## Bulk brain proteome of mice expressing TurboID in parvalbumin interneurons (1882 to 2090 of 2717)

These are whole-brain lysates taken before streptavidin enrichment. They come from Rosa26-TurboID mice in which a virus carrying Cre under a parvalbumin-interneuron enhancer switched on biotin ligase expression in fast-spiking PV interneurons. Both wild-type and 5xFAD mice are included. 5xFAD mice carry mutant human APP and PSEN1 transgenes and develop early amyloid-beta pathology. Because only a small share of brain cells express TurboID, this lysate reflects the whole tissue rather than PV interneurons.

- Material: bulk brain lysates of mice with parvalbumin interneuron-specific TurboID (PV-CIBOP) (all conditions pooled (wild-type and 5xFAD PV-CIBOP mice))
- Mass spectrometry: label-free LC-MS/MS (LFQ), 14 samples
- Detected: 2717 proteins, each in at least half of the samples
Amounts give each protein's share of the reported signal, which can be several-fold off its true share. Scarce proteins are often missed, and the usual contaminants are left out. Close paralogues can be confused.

{"gene": "Farsa", "protein id": "Q8C0C7", "description": "Phenylalanine--tRNA ligase alpha subunit", "abundance (ppm)": 23}
{"gene": "Plxna1", "protein id": "P70206", "description": "Plexin-A1", "abundance (ppm)": 23}
{"gene": "Rps15", "protein id": "P62843", "description": "Small ribosomal subunit protein uS19", "abundance (ppm)": 23}
{"gene": "Lmtk3", "protein id": "Q5XJV6", "description": "Serine/threonine-protein kinase LMTK3", "abundance (ppm)": 23}
{"gene": "Wnk2", "protein id": "Q3UH66", "description": "Serine/threonine-protein kinase WNK2", "abundance (ppm)": 23}
{"gene": "Snta1", "protein id": "Q61234", "description": "Alpha-1-syntrophin", "abundance (ppm)": 23}
{"gene": "Eif3d", "protein id": "O70194", "description": "Eukaryotic translation initiation factor 3 subunit D", "abundance (ppm)": 23}
{"gene": "Tm9sf2", "protein id": "P58021", "description": "Transmembrane 9 superfamily member 2", "abundance (ppm)": 23}
{"gene": "Gltp", "protein id": "Q9JL62", "description": "Glycolipid transfer protein", "abundance (ppm)": 23}
{"gene": "Irgq", "protein id": "Q8VIM9", "description": "Immunity-related GTPase family Q protein", "abundance (ppm)": 23}
{"gene": "Rdh14", "protein id": "Q9ERI6", "description": "Retinol dehydrogenase 14", "abundance (ppm)": 23}
{"gene": "Pak3", "protein id": "Q61036", "description": "Serine/threonine-protein kinase PAK 3", "abundance (ppm)": 23}
{"gene": "Alg2", "protein id": "Q9DBE8", "description": "Alpha-1,3/1,6-mannosyltransferase ALG2", "abundance (ppm)": 23}
{"gene": "Aplp1", "protein id": "Q03157", "description": "Amyloid beta precursor like protein 1", "abundance (ppm)": 22}
{"gene": "Ndufa3", "protein id": "Q9CQ91", "description": "NADH dehydrogenase [ubiquinone] 1 alpha subcomplex subunit 3", "abundance (ppm)": 22}
{"gene": "Ca4", "protein id": "Q64444", "description": "Carbonic anhydrase 4", "abundance (ppm)": 22}
{"gene": "Agpat1", "protein id": "O35083", "description": "1-acyl-sn-glycerol-3-phosphate acyltransferase alpha", "abundance (ppm)": 22}
{"gene": "Magi2", "protein id": "Q9WVQ1", "description": "Membrane-associated guanylate kinase, WW and PDZ domain-containing protein 2", "abundance (ppm)": 22}
{"gene": "Rpl37a", "protein id": "P61514", "description": "Large ribosomal subunit protein eL43", "abundance (ppm)": 22}
{"gene": "Srrm2", "protein id": "Q8BTI8", "description": "Serine/arginine repetitive matrix protein 2", "abundance (ppm)": 22}
{"gene": "Hmga1", "protein id": "P17095", "description": "High mobility group protein HMG-I/HMG-Y", "abundance (ppm)": 22}
{"gene": "Eif4g2", "protein id": "Q62448", "description": "Eukaryotic translation initiation factor 4 gamma 2", "abundance (ppm)": 22}
{"gene": "Akt3", "protein id": "Q9WUA6", "description": "RAC-gamma serine/threonine-protein kinase", "abundance (ppm)": 22}
{"gene": "Rdx", "protein id": "P26043", "description": "Radixin", "abundance (ppm)": 22}
{"gene": "Brsk1", "protein id": "Q5RJI5", "description": "Serine/threonine-protein kinase BRSK1", "abundance (ppm)": 22}
{"gene": "Srsf10", "protein id": "Q9R0U0", "description": "Serine/arginine-rich splicing factor 10", "abundance (ppm)": 22}
{"gene": "Adcy9", "protein id": "P51830", "description": "Adenylate cyclase type 9", "abundance (ppm)": 22}
{"gene": "Vps4a/Vps4b", "protein id": "Q8VEJ9", "description": "Vacuolar protein sorting-associated protein 4A", "abundance (ppm)": 22}
{"gene": "Slc44a1", "protein id": "Q6X893", "description": "Choline transporter-like protein 1", "abundance (ppm)": 22}
{"gene": "Faf2", "protein id": "Q3TDN2", "description": "FAS-associated factor 2", "abundance (ppm)": 22}
{"gene": "Tsg101", "protein id": "Q61187", "description": "Tumor susceptibility gene 101 protein", "abundance (ppm)": 22}
{"gene": "Rangap1", "protein id": "P46061", "description": "Ran GTPase-activating protein 1", "abundance (ppm)": 22}
{"gene": "Csnk1d", "protein id": "Q9DC28", "description": "Casein kinase I isoform delta", "abundance (ppm)": 22}
{"gene": "Anp32b", "protein id": "Q9EST5", "description": "Acidic leucine-rich nuclear phosphoprotein 32 family member B", "abundance (ppm)": 22}
{"gene": "Rgs14", "protein id": "P97492", "description": "Regulator of G-protein signaling 14", "abundance (ppm)": 22}
{"gene": "Pzp", "protein id": "Q61838", "description": "Pregnancy zone protein", "abundance (ppm)": 22}
{"gene": "Fam162a", "protein id": "Q9D6U8", "description": "Protein FAM162A", "abundance (ppm)": 22}
{"gene": "Itm2b", "protein id": "O89051", "description": "Integral membrane protein 2B", "abundance (ppm)": 22}
{"gene": "Etf1", "protein id": "Q8BWY3", "description": "Eukaryotic peptide chain release factor subunit 1", "abundance (ppm)": 21}
{"gene": "Rps10", "protein id": "P63325", "description": "Small ribosomal subunit protein eS10", "abundance (ppm)": 21}
{"gene": "Nans", "protein id": "Q99J77", "description": "N-acetylneuraminate-9-phosphate synthase", "abundance (ppm)": 21}
{"gene": "Brsk2", "protein id": "Q69Z98", "description": "Serine/threonine-protein kinase BRSK2", "abundance (ppm)": 21}
{"gene": "Diras1", "protein id": "Q91Z61", "description": "GTP-binding protein Di-Ras1", "abundance (ppm)": 21}
{"gene": "Thrap3", "protein id": "Q569Z6", "description": "Thyroid hormone receptor-associated protein 3", "abundance (ppm)": 21}
{"gene": "Ric8a", "protein id": "Q3TIR3", "description": "Chaperone Ric-8A", "abundance (ppm)": 21}
{"gene": "Ckap4", "protein id": "Q8BMK4", "description": "Cytoskeleton-associated protein 4", "abundance (ppm)": 21}
{"gene": "Sarnp", "protein id": "Q9D1J3", "description": "SAP domain-containing ribonucleoprotein", "abundance (ppm)": 21}
{"gene": "Fam169a", "protein id": "Q5XG69", "description": "Soluble lamin-associated protein of 75 kDa", "abundance (ppm)": 21}
{"gene": "Hnrnph2", "protein id": "P70333", "description": "Heterogeneous nuclear ribonucleoprotein H2", "abundance (ppm)": 21}
{"gene": "Ralgapa1", "protein id": "Q6GYP7", "description": "Ral GTPase-activating protein subunit alpha-1", "abundance (ppm)": 21}
{"gene": "Tsn", "protein id": "Q62348", "description": "Translin", "abundance (ppm)": 21}
{"gene": "Actb", "protein id": "O89054", "description": "Cytoskeletal beta-actin", "abundance (ppm)": 21}
{"gene": "Ttc7b", "protein id": "E9Q6P5", "description": "Tetratricopeptide repeat protein 7B", "abundance (ppm)": 21}
{"gene": "Fmnl2/Fmnl3", "protein id": "A2APV2", "description": "Formin-like protein 2", "abundance (ppm)": 21}
{"gene": "Ssr4", "protein id": "Q62186", "description": "Translocon-associated protein subunit delta", "abundance (ppm)": 21}
{"gene": "Snrpg", "protein id": "P62309", "description": "Small nuclear ribonucleoprotein G", "abundance (ppm)": 21}
{"gene": "Mlf2", "protein id": "Q99KX1", "description": "Myeloid leukemia factor 2", "abundance (ppm)": 21}
{"gene": "Reep2", "protein id": "Q8VCD6", "description": "Receptor expression-enhancing protein 2", "abundance (ppm)": 21}
{"gene": "Mogs", "protein id": "Q80UM7", "description": "Mannosyl-oligosaccharide glucosidase", "abundance (ppm)": 21}
{"gene": "Them6", "protein id": "Q80ZW2", "description": "Protein THEM6", "abundance (ppm)": 21}
{"gene": "Gmpr", "protein id": "Q9DCZ1", "description": "GMP reductase 1", "abundance (ppm)": 21}
{"gene": "Hnrnpf", "protein id": "Q9Z2X1", "description": "Heterogeneous nuclear ribonucleoprotein F", "abundance (ppm)": 21}
{"gene": "Cd34", "protein id": "Q64314", "description": "Hematopoietic progenitor cell antigen CD34", "abundance (ppm)": 21}
{"gene": "Tubg2/Tubg1", "protein id": "Q8VCK3", "description": "Tubulin gamma-2 chain", "abundance (ppm)": 21}
{"gene": "Faah", "protein id": "O08914", "description": "Fatty-acid amide hydrolase 1", "abundance (ppm)": 21}
{"gene": "Nampt", "protein id": "Q99KQ4", "description": "Nicotinamide phosphoribosyltransferase", "abundance (ppm)": 21}
{"gene": "Cntn2", "protein id": "Q61330", "description": "Contactin-2", "abundance (ppm)": 20}
{"gene": "Snu13", "protein id": "Q9D0T1", "description": "NHP2-like protein 1", "abundance (ppm)": 20}
{"gene": "Wdr44", "protein id": "Q6NVE8", "description": "WD repeat-containing protein 44", "abundance (ppm)": 20}
{"gene": "Lars1", "protein id": "Q8BMJ2", "description": "Leucine--tRNA ligase, cytoplasmic", "abundance (ppm)": 20}
{"gene": "Rap2b", "protein id": "P61226", "description": "Ras-related protein Rap-2b", "abundance (ppm)": 20}
{"gene": "Gpr37l1", "protein id": "Q99JG2", "description": "G-protein coupled receptor 37-like 1", "abundance (ppm)": 20}
{"gene": "Gnai3", "protein id": "Q9DC51", "description": "Guanine nucleotide-binding protein G(i) subunit alpha-3", "abundance (ppm)": 20}
{"gene": "Vbp1", "protein id": "P61759", "description": "Prefoldin subunit 3", "abundance (ppm)": 20}
{"gene": "Fam98b", "protein id": "Q80VD1", "description": "Protein FAM98B", "abundance (ppm)": 20}
{"gene": "Bcl2l13", "protein id": "P59017", "description": "Bcl-2-like protein 13", "abundance (ppm)": 20}
{"gene": "Rab4a", "protein id": "P56371", "description": "Ras-related protein Rab-4A", "abundance (ppm)": 20}
{"gene": "Prxl2b", "protein id": "Q9DB60", "description": "Prostamide/prostaglandin F synthase", "abundance (ppm)": 20}
{"gene": "Ephx2", "protein id": "P34914", "description": "Bifunctional epoxide hydrolase 2", "abundance (ppm)": 20}
{"gene": "Usp15", "protein id": "Q8R5H1", "description": "Ubiquitin carboxyl-terminal hydrolase 15", "abundance (ppm)": 20}
{"gene": "Lamtor5", "protein id": "Q9D1L9", "description": "Ragulator complex protein LAMTOR5", "abundance (ppm)": 20}
{"gene": "Timm8a1", "protein id": "Q9WVA2", "description": "Mitochondrial import inner membrane translocase subunit Tim8 A", "abundance (ppm)": 20}
{"gene": "Prmt5", "protein id": "Q8CIG8", "description": "Protein arginine N-methyltransferase 5", "abundance (ppm)": 20}
{"gene": "Ppt1", "protein id": "O88531", "description": "Palmitoyl-protein thioesterase 1", "abundance (ppm)": 20}
{"gene": "Necab2", "protein id": "Q91ZP9", "description": "N-terminal EF-hand calcium-binding protein 2", "abundance (ppm)": 20}
{"gene": "Bclaf1", "protein id": "Q8K019", "description": "Bcl-2-associated transcription factor 1", "abundance (ppm)": 20}
{"gene": "Abce1", "protein id": "P61222", "description": "ATP-binding cassette sub-family E member 1", "abundance (ppm)": 20}
{"gene": "Hint3", "protein id": "Q9CPS6", "description": "Adenosine 5'-monophosphoramidase HINT3", "abundance (ppm)": 20}
{"gene": "Arcn1", "protein id": "Q5XJY5", "description": "Coatomer subunit delta", "abundance (ppm)": 20}
{"gene": "Sae1", "protein id": "Q9R1T2", "description": "SUMO-activating enzyme subunit 1", "abundance (ppm)": 20}
{"gene": "Btbd8", "protein id": "D3YUB6", "description": "BTB/POZ domain-containing protein 8", "abundance (ppm)": 20}
{"gene": "Nol3", "protein id": "Q9D1X0", "description": "Nucleolar protein 3", "abundance (ppm)": 20}
{"gene": "Pcp4l1", "protein id": "Q6W8Q3", "description": "Purkinje cell protein 4-like protein 1", "abundance (ppm)": 19}
{"gene": "Brinp1", "protein id": "Q920P3", "description": "BMP/retinoic acid-inducible neural-specific protein 1", "abundance (ppm)": 19}
{"gene": "Lypla1", "protein id": "P97823", "description": "Acyl-protein thioesterase 1", "abundance (ppm)": 19}
{"gene": "Ptprd", "protein id": "Q64487", "description": "Receptor-type tyrosine-protein phosphatase delta", "abundance (ppm)": 19}
{"gene": "Apeh", "protein id": "Q8R146", "description": "Acylamino-acid-releasing enzyme", "abundance (ppm)": 19}
{"gene": "Kifbp", "protein id": "Q6ZPU9", "description": "KIF-binding protein", "abundance (ppm)": 19}
{"gene": "Mtmr1", "protein id": "Q9Z2C4", "description": "Phosphatidylinositol-3-phosphate phosphatase MTMR1", "abundance (ppm)": 19}
{"gene": "Fundc2", "protein id": "Q9D6K8", "description": "FUN14 domain-containing protein 2", "abundance (ppm)": 19}
{"gene": "Serpina3k", "protein id": "P07759", "description": "Serine protease inhibitor A3K", "abundance (ppm)": 19}
{"gene": "Tpd52l2", "protein id": "Q9CYZ2", "description": "Tumor protein D54", "abundance (ppm)": 19}
{"gene": "Capn5", "protein id": "O08688", "description": "Calpain-5", "abundance (ppm)": 19}
{"gene": "Preb", "protein id": "Q9WUQ2", "description": "Guanine nucleotide-exchange factor SEC12", "abundance (ppm)": 19}
{"gene": "Arfgef2", "protein id": "A2A5R2", "description": "Brefeldin A-inhibited guanine nucleotide-exchange protein 2", "abundance (ppm)": 19}
{"gene": "Apba1", "protein id": "B2RUJ5", "description": "Amyloid-beta A4 precursor protein-binding family A member 1", "abundance (ppm)": 19}
{"gene": "Trim9", "protein id": "Q8C7M3", "description": "E3 ubiquitin-protein ligase TRIM9", "abundance (ppm)": 19}
{"gene": "Tmed9", "protein id": "Q99KF1", "description": "Transmembrane emp24 domain-containing protein 9", "abundance (ppm)": 19}
{"gene": "Wasf3", "protein id": "Q8VHI6", "description": "Actin-binding protein WASF3", "abundance (ppm)": 19}
{"gene": "Grm1", "protein id": "P97772", "description": "Metabotropic glutamate receptor 1", "abundance (ppm)": 19}
{"gene": "Kpna4", "protein id": "O35343", "description": "Importin subunit alpha-3", "abundance (ppm)": 19}
{"gene": "Akr1e2", "protein id": "Q9DCT1", "description": "1,5-anhydro-D-fructose reductase", "abundance (ppm)": 19}
{"gene": "Ptpn5", "protein id": "P54830", "description": "Tyrosine-protein phosphatase non-receptor type 5", "abundance (ppm)": 19}
{"gene": "Rabgap1", "protein id": "A2AWA9", "description": "Rab GTPase-activating protein 1", "abundance (ppm)": 18}
{"gene": "Rps21", "protein id": "Q9CQR2", "description": "Small ribosomal subunit protein eS21", "abundance (ppm)": 18}
{"gene": "Dnajb6/Dnajb7", "protein id": "O54946", "description": "DnaJ homolog subfamily B member 6", "abundance (ppm)": 18}
{"gene": "Clptm1", "protein id": "Q8VBZ3", "description": "Putative lipid scramblase CLPTM1", "abundance (ppm)": 18}
{"gene": "Clpp", "protein id": "O88696", "description": "ATP-dependent Clp protease proteolytic subunit, mitochondrial", "abundance (ppm)": 18}
{"gene": "Mtfr1l", "protein id": "Q9CWE0", "description": "Mitochondrial fission regulator 1-like", "abundance (ppm)": 18}
{"gene": "Slc27a1", "protein id": "Q60714", "description": "Long-chain fatty acid transport protein 1", "abundance (ppm)": 18}
{"gene": "Stim1", "protein id": "P70302", "description": "Stromal interaction molecule 1", "abundance (ppm)": 18}
{"gene": "Cdip1", "protein id": "Q9DB75", "description": "Cell death-inducing p53-target protein 1", "abundance (ppm)": 18}
{"gene": "Lamtor3", "protein id": "O88653", "description": "Ragulator complex protein LAMTOR3", "abundance (ppm)": 18}
{"gene": "Lman1", "protein id": "Q9D0F3", "description": "Protein ERGIC-53", "abundance (ppm)": 18}
{"gene": "Txndc12", "protein id": "Q9CQU0", "description": "Thioredoxin domain-containing protein 12", "abundance (ppm)": 18}
{"gene": "Dnajb11", "protein id": "Q99KV1", "description": "DnaJ homolog subfamily B member 11", "abundance (ppm)": 18}
{"gene": "Sik3", "protein id": "Q6P4S6", "description": "Serine/threonine-protein kinase SIK3", "abundance (ppm)": 18}
{"gene": "Myh11", "protein id": "O08638", "description": "Myosin-11", "abundance (ppm)": 18}
{"gene": "Dclk2", "protein id": "Q6PGN3", "description": "Serine/threonine-protein kinase DCLK2", "abundance (ppm)": 18}
{"gene": "Naa15", "protein id": "Q80UM3", "description": "N-alpha-acetyltransferase 15, NatA auxiliary subunit", "abundance (ppm)": 18}
{"gene": "Aacs", "protein id": "Q9D2R0", "description": "Acetoacetyl-CoA synthetase", "abundance (ppm)": 18}
{"gene": "Prpf8", "protein id": "Q99PV0", "description": "Pre-mRNA-processing-splicing factor 8", "abundance (ppm)": 18}
{"gene": "Fahd1", "protein id": "Q8R0F8", "description": "Oxaloacetate tautomerase FAHD1, mitochondrial", "abundance (ppm)": 18}
{"gene": "Lpcat4", "protein id": "Q6NVG1", "description": "Lysophospholipid acyltransferase LPCAT4", "abundance (ppm)": 18}
{"gene": "Pik3r4", "protein id": "Q8VD65", "description": "Phosphoinositide 3-kinase regulatory subunit 4", "abundance (ppm)": 18}
{"gene": "Hcn1", "protein id": "O88704", "description": "Potassium/sodium hyperpolarization-activated cyclic nucleotide-gated channel 1", "abundance (ppm)": 18}
{"gene": "Gde1", "protein id": "Q9JL56", "description": "Glycerophosphodiester phosphodiesterase 1", "abundance (ppm)": 18}
{"gene": "Nwd2", "protein id": "Q6P5U7", "description": "NACHT and WD repeat domain-containing protein 2", "abundance (ppm)": 18}
{"gene": "Ahnak", "protein id": "E9Q616", "description": "AHNAK nucleoprotein", "abundance (ppm)": 18}
{"gene": "Lrrc8a", "protein id": "Q80WG5", "description": "Volume-regulated anion channel subunit LRRC8A", "abundance (ppm)": 18}
{"gene": "Pitpnb", "protein id": "P53811", "description": "Phosphatidylinositol transfer protein beta isoform", "abundance (ppm)": 18}
{"gene": "Ddah2", "protein id": "Q99LD8", "description": "Putative hydrolase DDAH2", "abundance (ppm)": 18}
{"gene": "Marcksl1", "protein id": "P28667", "description": "MARCKS-related protein", "abundance (ppm)": 18}
{"gene": "Itpr3", "protein id": "P70227", "description": "Inositol 1,4,5-trisphosphate-gated calcium channel ITPR3", "abundance (ppm)": 18}
{"gene": "Iscu", "protein id": "Q9D7P6", "description": "Iron-sulfur cluster assembly enzyme ISCU", "abundance (ppm)": 18}
{"gene": "Echdc1", "protein id": "Q9D9V3", "description": "Ethylmalonyl-CoA decarboxylase", "abundance (ppm)": 18}
{"gene": "Api5", "protein id": "O35841", "description": "Apoptosis inhibitor 5", "abundance (ppm)": 18}
{"gene": "Ptn", "protein id": "P63089", "description": "Pleiotrophin", "abundance (ppm)": 18}
{"gene": "Tpm4", "protein id": "Q6IRU2", "description": "Tropomyosin alpha-4 chain", "abundance (ppm)": 18}
{"gene": "Top1", "protein id": "Q04750", "description": "DNA topoisomerase 1", "abundance (ppm)": 18}
{"gene": "Rabep1", "protein id": "O35551", "description": "Rab GTPase-binding effector protein 1", "abundance (ppm)": 18}
{"gene": "Acadsb", "protein id": "Q9DBL1", "description": "Short/branched chain specific acyl-CoA dehydrogenase, mitochondrial", "abundance (ppm)": 18}
{"gene": "Pkp4", "protein id": "Q68FH0", "description": "Plakophilin-4", "abundance (ppm)": 18}
{"gene": "Adck1", "protein id": "Q9D0L4", "description": "AarF domain-containing protein kinase 1", "abundance (ppm)": 18}
{"gene": "Slc25a18", "protein id": "Q9DB41", "description": "Mitochondrial glutamate carrier 2", "abundance (ppm)": 18}
{"gene": "Mical3", "protein id": "Q8CJ19", "description": "[F-actin]-monooxygenase MICAL3", "abundance (ppm)": 17}
{"gene": "Rbm14", "protein id": "Q8C2Q3", "description": "RNA-binding protein 14", "abundance (ppm)": 17}
{"gene": "Nagk", "protein id": "Q9QZ08", "description": "N-acetyl-D-glucosamine kinase", "abundance (ppm)": 17}
{"gene": "Ccsap", "protein id": "Q8QZT2", "description": "Centriole, cilia and spindle-associated protein", "abundance (ppm)": 17}
{"gene": "Pcyox1l", "protein id": "Q8C7K6", "description": "Prenylcysteine oxidase 1-like", "abundance (ppm)": 17}
{"gene": "Adsl", "protein id": "P54822", "description": "Adenylosuccinate lyase", "abundance (ppm)": 17}
{"gene": "Erp44", "protein id": "Q9D1Q6", "description": "Endoplasmic reticulum resident protein 44", "abundance (ppm)": 17}
{"gene": "Rasgrf1", "protein id": "P27671", "description": "Ras-specific guanine nucleotide-releasing factor 1", "abundance (ppm)": 17}
{"gene": "Uchl5", "protein id": "Q9WUP7", "description": "Ubiquitin carboxyl-terminal hydrolase isozyme L5", "abundance (ppm)": 17}
{"gene": "Gabra2", "protein id": "P26048", "description": "Gamma-aminobutyric acid receptor subunit alpha-2", "abundance (ppm)": 17}
{"gene": "Chl1", "protein id": "P70232", "description": "Neural cell adhesion molecule L1-like protein", "abundance (ppm)": 17}
{"gene": "Timm29", "protein id": "Q8BGX2", "description": "Mitochondrial import inner membrane translocase subunit Tim29", "abundance (ppm)": 17}
{"gene": "Eif3j1/Eif3j2", "protein id": "Q3UGC7", "description": "Eukaryotic translation initiation factor 3 subunit J-A", "abundance (ppm)": 17}
{"gene": "Nrxn2", "protein id": "E9Q7X7", "description": "Neurexin-2", "abundance (ppm)": 17}
{"gene": "Clvs1", "protein id": "Q9D4C9", "description": "Clavesin-1", "abundance (ppm)": 17}
{"gene": "Ptges2", "protein id": "Q8BWM0", "description": "Prostaglandin E synthase 2", "abundance (ppm)": 17}
{"gene": "Txndc5", "protein id": "Q91W90", "description": "Thioredoxin domain-containing protein 5", "abundance (ppm)": 17}
{"gene": "Fubp1", "protein id": "Q91WJ8", "description": "Far upstream element-binding protein 1", "abundance (ppm)": 17}
{"gene": "Gapvd1", "protein id": "Q6PAR5", "description": "GTPase-activating protein and VPS9 domain-containing protein 1", "abundance (ppm)": 17}
{"gene": "Naalad2", "protein id": "Q9CZR2", "description": "N-acetylated-alpha-linked acidic dipeptidase 2", "abundance (ppm)": 17}
{"gene": "Safb/Safb2", "protein id": "D3YXK2", "description": "Scaffold attachment factor B1", "abundance (ppm)": 17}
{"gene": "Prrt3", "protein id": "Q6PE13", "description": "Proline-rich transmembrane protein 3", "abundance (ppm)": 17}
{"gene": "Gpx1", "protein id": "P11352", "description": "Glutathione peroxidase 1", "abundance (ppm)": 17}
{"gene": "Bag5", "protein id": "Q8CI32", "description": "BAG family molecular chaperone regulator 5", "abundance (ppm)": 17}
{"gene": "Rab8a", "protein id": "P55258", "description": "Ras-related protein Rab-8A", "abundance (ppm)": 17}
{"gene": "Rab31", "protein id": "Q921E2", "description": "Ras-related protein Rab-31", "abundance (ppm)": 17}
{"gene": "Pdpk1", "protein id": "Q9Z2A0", "description": "3-phosphoinositide-dependent protein kinase 1", "abundance (ppm)": 17}
{"gene": "Lclat1", "protein id": "Q3UN02", "description": "Lysocardiolipin acyltransferase 1", "abundance (ppm)": 17}
{"gene": "C2cd4c", "protein id": "Q5HZI2", "description": "C2 calcium-dependent domain-containing protein 4C", "abundance (ppm)": 17}
{"gene": "Cit", "protein id": "P49025", "description": "Citron Rho-interacting kinase", "abundance (ppm)": 17}
{"gene": "Serpinb1a", "protein id": "Q9D154", "description": "Leukocyte elastase inhibitor A", "abundance (ppm)": 17}
{"gene": "Inf2", "protein id": "Q0GNC1", "description": "Inverted formin-2", "abundance (ppm)": 17}
{"gene": "Lsm8", "protein id": "Q6ZWM4", "description": "U6 snRNA-associated Sm-like protein LSm8", "abundance (ppm)": 17}
{"gene": "Nedd4l", "protein id": "Q8CFI0", "description": "E3 ubiquitin-protein ligase NEDD4-like", "abundance (ppm)": 17}
{"gene": "Vps33b", "protein id": "P59016", "description": "Vacuolar protein sorting-associated protein 33B", "abundance (ppm)": 17}
{"gene": "Dctn6", "protein id": "Q9WUB4", "description": "Dynactin subunit 6", "abundance (ppm)": 17}
{"gene": "Tmem35a", "protein id": "Q9D328", "description": "Novel acetylcholine receptor chaperone", "abundance (ppm)": 17}
{"gene": "Slc9a1", "protein id": "Q61165", "description": "Sodium/hydrogen exchanger 1", "abundance (ppm)": 16}
{"gene": "Aspa", "protein id": "Q8R3P0", "description": "Aspartoacylase", "abundance (ppm)": 16}
{"gene": "Copg1", "protein id": "Q9QZE5", "description": "Coatomer subunit gamma-1", "abundance (ppm)": 16}
{"gene": "Arfip2", "protein id": "Q8K221", "description": "Arfaptin-2", "abundance (ppm)": 16}
{"gene": "Lrrc4b", "protein id": "P0C192", "description": "Leucine-rich repeat-containing protein 4B", "abundance (ppm)": 16}
{"gene": "Sec61a1", "protein id": "P61620", "description": "Protein transport protein Sec61 subunit alpha isoform 1", "abundance (ppm)": 16}
{"gene": "Atp6ap1", "protein id": "Q9R1Q9", "description": "V-type proton ATPase subunit S1", "abundance (ppm)": 16}
{"gene": "Arhgap23", "protein id": "Q69ZH9", "description": "Rho GTPase-activating protein 23", "abundance (ppm)": 16}
{"gene": "Eif2s2", "protein id": "Q99L45", "description": "Eukaryotic translation initiation factor 2 subunit 2", "abundance (ppm)": 16}
{"gene": "Avl9", "protein id": "Q80U56", "description": "Late secretory pathway protein AVL9 homolog", "abundance (ppm)": 16}
{"gene": "Anxa2", "protein id": "P07356", "description": "Annexin A2", "abundance (ppm)": 16}
{"gene": "Crkl", "protein id": "P47941", "description": "Crk-like protein", "abundance (ppm)": 16}
{"gene": "Cars1", "protein id": "Q9ER72", "description": "Cysteine--tRNA ligase, cytoplasmic", "abundance (ppm)": 16}
{"gene": "Nudt11", "protein id": "P0C028", "description": "Diphosphoinositol polyphosphate phosphohydrolase 3-beta", "abundance (ppm)": 16}
{"gene": "Tomm22", "protein id": "Q9CPQ3", "description": "Mitochondrial import receptor subunit TOM22 homolog", "abundance (ppm)": 16}
{"gene": "Prex1", "protein id": "Q69ZK0", "description": "Phosphatidylinositol 3,4,5-trisphosphate-dependent Rac exchanger 1 protein", "abundance (ppm)": 16}
{"gene": "Armc8", "protein id": "Q9DBR3", "description": "Armadillo repeat-containing protein 8", "abundance (ppm)": 16}